Title: PUS3, tRNA pseudouridine(38/39) synthase in Homo sapiens

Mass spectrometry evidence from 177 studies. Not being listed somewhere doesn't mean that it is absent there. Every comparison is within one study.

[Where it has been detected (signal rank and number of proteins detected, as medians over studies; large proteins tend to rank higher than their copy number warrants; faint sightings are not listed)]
iPSC-derived midbrain progenitor cells — rank 630 of 6700 (1 study)
JJN-3 cells — rank 2300 of 8400 (1 study)
T47D cells — rank 2000 of 5700 (2 studies, 1800 to 2300)
Mast97 cells — rank 3100 of 8700 (1 study)
KCNR cells — rank 3300 of 8700 (1 study)
trophectoderm-like cells — rank 3500 of 8600 (1 study)
NCI-H929 cells — rank 3400 of 8500 (1 study)
Caco-2 cells — rank 3100 of 7100 (2 studies, 1200 to 5100)
MAST109 cells — rank 3500 of 8700 (1 study)
A2780 cells — rank 3300 of 7300 (1 study)
SK-MEL-28 cells — rank 4100 of 11000 (1 study)
T cells — rank 2600 of 4400 (1 study)
cancer cell lines — rank 3400 of 7300 (1 study)
T-REx-293 cells — rank 3800 of 8900 (1 study)
OCI-Ly1 cells — rank 3600 of 7900 (1 study)
pluripotent stem cells — rank 3100 of 5600 (1 study)
PSN1 cells — rank 4000 of 8900 (1 study)
MDA-MB-231-LM2 cells — rank 3200 of 5600 (1 study)
induced pluripotent stem cells — rank 3800 of 7800 (10 studies, middle half 3400 to 4200)
LNCaP AI cells — rank 3500 of 6700 (1 study)
RC-K8 cells — rank 3900 of 7800 (1 study)
MCF10A cells — rank 3300 of 5600 (1 study)
embryoid bodies — rank 3800 of 7200 (1 study)
HMy2.C1R cells — rank 4000 of 7700 (1 study)
iPSC-derived cardiomyocyte differentiation culture — rank 3000 of 4400 (1 study)
LNCaP cells — rank 3700 of 6400 (4 studies, 3300 to 4200)
SK-BR-3 cells — rank 3400 of 5600 (1 study)
HepG2 cells — rank 4300 of 8400 (2 studies, 3000 to 5600)
lymphoma cell lines — rank 4500 of 9100 (1 study)
iPSC-derived endothelial cells — rank 3900 of 6700 (1 study)
KBM-7 cells — rank 4200 of 7500 (1 study)
HEL92.1.7 cells — rank 3700 of 5800 (1 study)
UM-UC-3 cells — rank 3500 of 5200 (1 study)
MEG-01 cells — rank 4200 of 7400 (1 study)
OPM-2 cells — rank 4400 of 8100 (1 study)
SUM159PT cells — rank 3800 of 6000 (4 studies, 3500 to 4800)
K562 cells — rank 4200 of 7400 (10 studies, middle half 3900 to 4700)
HT-1080 cells — rank 4500 of 8200 (3 studies, 2400 to 4500)
EGI-1 cells — rank 3800 of 5800 (1 study)
A375 cells — rank 4300 of 7400 (6 studies, 2900 to 5500)
A375R cells — rank 3700 of 5600 (1 study)
DAOY cells — rank 4200 of 7000 (1 study)
RKO cells — rank 4300 of 7300 (3 studies, 3700 to 4500)
22Rv1 cells — rank 4100 of 6600 (2 studies, 3500 to 4600)
NCI-H2030 cells — rank 4000 of 6200 (1 study)
HEK293T cells — rank 4400 of 7600 (12 studies, middle half 4100 to 5100)
Ramos cells — rank 4200 of 6800 (1 study)
embryonic stem cells — rank 4800 of 9000 (3 studies, 4600 to 4900)
SK-N-BE(2) cells (Homo sapiens with Human alphaherpesvirus 3) — rank 3800 of 5600 (1 study)
prostate cancer cells — rank 5000 of 9600 (1 study)
HAP1 cells — rank 4300 of 7200 (8 studies, middle half 4100 to 4600)
Flp-In 293 cells — rank 4500 of 7700 (1 study)
SW620 cells — rank 4400 of 7200 (2 studies, 3300 to 5500)
Jurkat cells — rank 4500 of 7500 (7 studies, 3700 to 6200)
K029A cells — rank 4100 of 6300 (1 study)
SK-MEL-147 cells — rank 4700 of 8000 (1 study)
LP-1 cells — rank 4800 of 8100 (1 study)
MM.1S cells — rank 4400 of 6900 (4 studies, 3200 to 4700)
MDA-MB-468 cells — rank 4800 of 8200 (2 studies, 3300 to 6300)
D283 Med cells — rank 5200 of 9600 (1 study)
PC-3 cells — rank 4900 of 8300 (2 studies, 4700 to 5000)
LS180 cells — rank 5600 of 11000 (1 study)
HCT116 cells — rank 4600 of 7500 (8 studies, middle half 3700 to 5100)
cultured cancer cells — rank 4900 of 8300 (1 study)
cultured breast cell line — rank 4500 of 6900 (1 study)
H441 cells — rank 4800 of 7700 (2 studies, 4300 to 5200)
SK-N-BE(2) cells — rank 4700 of 7600 (1 study)
MDA-MB-231 cells — rank 4700 of 7500 (4 studies, 2500 to 6500)
Merkel cell carcinoma xenograft tumor (Homo sapiens with Mus musculus) — rank 5600 of 11000 (1 study)
SaOS-2 cells — rank 4500 of 7000 (1 study)
OV81.2 cells — rank 4600 of 7200 (1 study)
GSC456 glioblastoma stem cells — rank 4600 of 7000 (1 study)
giant cell tumor of bone cells — rank 4700 of 7000 (1 study)
HMC3 cells — rank 5000 of 8200 (1 study)
1321N1 cells — rank 5800 of 11000 (1 study)
NALM-6 cells — rank 5100 of 8100 (1 study)
U2OS cells — rank 5100 of 8100 (4 studies, 4100 to 6700)
SH-SY5Y cells — rank 4900 of 7500 (9 studies, middle half 3400 to 5300)
NCI-H1975 cells — rank 5000 of 7900 (1 study)
NCI-H1568 cells — rank 4800 of 7200 (1 study)
BT-549 cells — rank 4900 of 7500 (1 study)
HFFF-TERT fibroblasts (Homo sapiens with Human betaherpesvirus 5) — rank 5000 of 7800 (1 study)
BE(2)-C cells — rank 5000 of 7400 (1 study)
osteosarcoma cells — rank 4900 of 7100 (1 study)
PANC-1 cells — rank 5400 of 8500 (2 studies, 5100 to 5700)
HUVEC — rank 5100 of 7700 (2 studies, 3800 to 6500)
HEK293 cells — rank 5300 of 8200 (6 studies, 2900 to 6000)
T-ALL cells — rank 5200 of 7500 (1 study)
HT-29 cells — rank 5800 of 9400 (2 studies, 5000 to 6600)
Huh7 cells — rank 6100 of 10000 (2 studies, 5700 to 6500)
BLM cells — rank 5300 of 7700 (1 study)
HaCaT cells — rank 5700 of 9000 (2 studies, 5100 to 6400)
SW480 cells — rank 5500 of 8200 (2 studies)
SW1463 cells — rank 5700 of 8600 (1 study)
medulloblastoma — rank 5600 of 8200 (1 study)
HEK293 Flp-In cells — rank 5700 of 8400 (1 study)
medulloblastoma tumor — rank 5600 of 8300 (1 study)
MCF7 cells — rank 5900 of 8900 (1 study)
kidney tubular epithelial cells — rank 6000 of 9200 (1 study)
lung — rank 6100 of 8800 (1 study)
iPSC-derived dopaminergic neurons — rank 6100 of 8800 (1 study)
NCI-H660 cells — rank 6500 of 9500 (1 study)

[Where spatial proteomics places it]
nucleosol — HCC827 cells, MCF7 cells, NCI-H322 cells
nucleus — NCI-H1568 cells, NCI-H1975 cells, NCI-H2009 cells
cytosol (UniProt gives nucleus) — U2OS cells, HEK293 cells

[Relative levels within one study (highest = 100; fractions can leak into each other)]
HCC1187 cells 100, BT-549 cells 82, HCC1569 cells 82, SK-BR-3 cells 78, down to MCF7 cells 42
T47D cells 100, MDA-MB-157 cells 41, SUM149PT cells 37, CAL-51 cells 37, down to HCC1419 cells 19
induced pluripotent stem cells 100, embryoid bodies 88, foreskin fibroblasts 42
A3 cells 100, TANOUE cells 90, Jurkat cells 83, MN-60 cells 78, down to SEM cells 30
fractions of neural stem cells: cytosol 100, whole 83, nucleus 25

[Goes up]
influenza A virus infection (18 h) vs mock, in human A549 cells: 1.6x (n=3)
EBV infection (2 days) vs uninfected, in primary B cells isolated from human peripheral blood and cultured: 2.3x (n=3)
EBV infection (4 days) vs uninfected, in primary B cells isolated from human peripheral blood and cultured: 2.8x (n=3)
EBV infection (7 days) vs uninfected, in primary B cells isolated from human peripheral blood and cultured: 2.4x (n=3)
EBV infection (14 days) vs uninfected, in primary B cells isolated from human peripheral blood and cultured: 2.1x (n=3)
EBV infection (28 days) vs uninfected, in primary B cells isolated from human peripheral blood and cultured: 1.9x (n=3)
indisulam (24 h) vs DMSO, in human HCT116 cells: 1.8x (n=6)
FOXRED1 knockout vs wild type, in human HEK293T cells: 1.7x (n=3)
iPSC 201B7 vs parental dermal fibroblasts, in human induced pluripotent stem cells 201B7 vs human dermal fibroblasts HDF1388 in culture: 1.8x (n=3)
erdafitinib-resistant vs parental, in human JMSU1 bladder cancer cells: 1.8x (n=3)
chronic BRAF-inhibitor resistant vs parental, both DMSO-treated, in human K029A melanoma cells: 2x (n=3)
LNCaP prostate cancer cells vs benign RWPE-1 cells, both in MEM, in human LNCaP prostate cancer cells vs human RWPE-1 benign prostate epithelial cells: 2x (n=3)
large cell neuroendocrine carcinoma vs adenocarcinoma, in early-stage non-small cell lung cancer tumours: 1.3x (n=10)
5 uM brequinar (24 h) vs DMSO, in human PaTu-8902 pancreatic cancer cells: 1.4x (n=3)
VZV infection (48 h) vs uninfected, in human SK-N-BE2 neuroblastoma cells: 1.5x (n=12)

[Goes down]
cortical organoids (IDMA medium) vs undifferentiated iPSCs, in 10-week cortical organoids differentiated from human induced pluripotent stem cells vs human induced pluripotent stem cells (UCLiOO017-A-1 line): quantified only in iPSC (n=3)
embryoid body differentiation vs undifferentiated stem cells, in embryoid bodies differentiated from human H9 embryonic stem cells vs human H9 embryonic stem cells: 1.4x (n=3)
chronic heat stress 39 °C for 4 days vs 37 °C, Hsp90α knockout, in human HEK293T cells: 2x (n=3)
chronic heat stress 39 °C for 4 days vs 37 °C, Hsp90β knockout, in human HEK293T cells: 1.5x (n=3)
replicative senescent vs proliferative, both ATP-supplemented, in NP-40-soluble fraction of human IMR90 lung fibroblasts: 14x (n=4)
DMAG-17 (3 days) vs untreated, in proliferative early-passage human IMR90 lung fibroblasts: 2.2x (n=3)
day 4 vs day 0 of neuronal differentiation, in H9 human embryonic stem cells differentiating into induced neurons by NGN2 induction: 1.4x (n=2)
day 6 vs day 0 of neuronal differentiation, in H9 human embryonic stem cells differentiating into induced neurons by NGN2 induction: 1.6x (n=2)
day 8 vs day 0 of neuronal differentiation, in H9 human embryonic stem cells differentiating into induced neurons by NGN2 induction: 1.3x (n=2)
day 10 vs day 0 of neuronal differentiation, in H9 human embryonic stem cells differentiating into induced neurons by NGN2 induction: 1.5x (n=2)
day 12 vs day 0 of neuronal differentiation, in H9 human embryonic stem cells differentiating into induced neurons by NGN2 induction: 1.6x (n=2)
day 7 of neuronal induction vs undifferentiated iPSCs, in human iPSC-derived cells carrying doxycycline-inducible NGN2, cultured feeder-free: 2x (n=3)
day 14 of neuronal induction vs undifferentiated iPSCs, in human iPSC-derived cells carrying doxycycline-inducible NGN2, cultured feeder-free: 1.9x (n=3)
day 17 of differentiation vs day 0, in human induced pluripotent stem cells differentiated into keratinocytes in culture: 1.7x (n=5)
day 7 of neuronal differentiation vs undifferentiated iPSCs, in human KOLF2.1J iPSCs differentiated into neurons in culture: 3.9x (n=5)
day 10 of neuronal differentiation vs undifferentiated iPSCs, in human KOLF2.1J iPSCs differentiated into neurons in culture: 4.2x (n=5)
day 14 of neuronal differentiation vs undifferentiated iPSCs, in human KOLF2.1J iPSCs differentiated into neurons in culture: 3.5x (n=5)
day 21 of neuronal differentiation vs undifferentiated iPSCs, in human KOLF2.1J iPSCs differentiated into neurons in culture: 6.3x (n=5)
day 28 of neuronal differentiation vs undifferentiated iPSCs, in human KOLF2.1J iPSCs differentiated into neurons in culture: quantified only in day 0 (n=5)
day 1 vs day 0 of doxycycline-induced NGN3 differentiation, in human NGN3-inducible iPSC-derived neurons (NGN3m line) differentiated in culture: 1.5x (n=3)
day 7 of differentiation vs day 0 iPSCs, in human Ff-I01 iPSCs differentiated into hepatocyte-like cells in 2D culture: 1.4x (n=3)
day 11 of differentiation vs day 0 iPSCs, in human Ff-I01 iPSCs differentiated into hepatocyte-like cells in 2D culture: 1.7x (n=3)
day 13 of differentiation vs day 0 iPSCs, in human Ff-I01 iPSCs differentiated into hepatocyte-like cells in 2D culture: 1.9x (n=3)
day 17 of differentiation vs day 0 iPSCs, in human Ff-I01 iPSCs differentiated into hepatocyte-like cells in 2D culture: 2x (n=2)
day 21 of differentiation vs day 0 iPSCs, in human Ff-I01 iPSCs differentiated into hepatocyte-like cells in 2D culture: 1.7x (n=3)
ALKAL2 with lorlatinib vs ALKAL2 alone, 24 h, in human NB1 neuroblastoma cells: 1.3x (n=2)
day 3 vs day 0 of neuronal induction, 2D culture, in human ReNcell neural stem cells differentiated into neurons: 1.4x (n=2)
day 8 vs day 0 of neuronal induction, 2D culture, in human ReNcell neural stem cells differentiated into neurons: 1.7x (n=2)
day 18 vs day 0 of neuronal induction, 2D culture, in human ReNcell neural stem cells differentiated into neurons: 1.4x (n=2)
DOT1L inhibitor plus EZH2 inhibitor vs DMSO, in human SU-DHL-6 diffuse large B cell lymphoma cells: 1.5x (n=4)

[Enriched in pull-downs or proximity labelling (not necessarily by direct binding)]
AMP-Rlig1 pull-down vs bead control, unstressed cells, in pull-downs with recombinant AMP-Rlig1 from lysates of human HEK293 Rlig1-knockout cells vs pull-downs with beads alone from lysates of human HEK293 Rlig1-knockout cells: 7.1x (n=3)
AMP-Rlig1 pull-down vs bead control, menadione-treated cells, in pull-downs with recombinant AMP-Rlig1 from lysates of human HEK293 Rlig1-knockout cells vs pull-downs with beads alone from lysates of human HEK293 Rlig1-knockout cells: 26x (n=3)
PRPF6 pull-down vs no-antibody control, in immunoprecipitates from iPSC-derived human neural stem cells (day 15): quantified only in PRPF6 IP (n=4)

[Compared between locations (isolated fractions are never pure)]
FOXJ1-positive vs FOXJ1-negative epithelium, in laser-microdissected epithelial cells from human fallopian tube lesions and high-grade serous carcinoma: 1.6x higher (n=25)
fibroblasts vs iPSCs, in Homo sapiens: 2.4x lower (n=3)
foreskin fibroblasts vs H9 embryonic stem cells, in Homo sapiens: 2.4x lower (n=3)
nucleus vs whole cell input, in human neural stem cells: 2.5x lower (n=4)
nucleus vs cytosol, in human neural stem cells: 3.3x lower (n=4)

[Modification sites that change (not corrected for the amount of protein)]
K50 acetylation (Q9BZE2): KANSL2 knockout vs wild type, in human JJN3 multiple myeloma cells: 1.5x higher (n=4)
S45 phosphorylation (Q9BZE2): vvDD-IL2 vaccinia virus infection vs mock, in human PANC-1 pancreatic carcinoma cells: 1.3x higher (n=4)
T466 phosphorylation (Q9BZE2): MRTX1257 (24 h) vs DMSO, in human NCI-H358 lung cancer cells: 1.8x lower (n=4)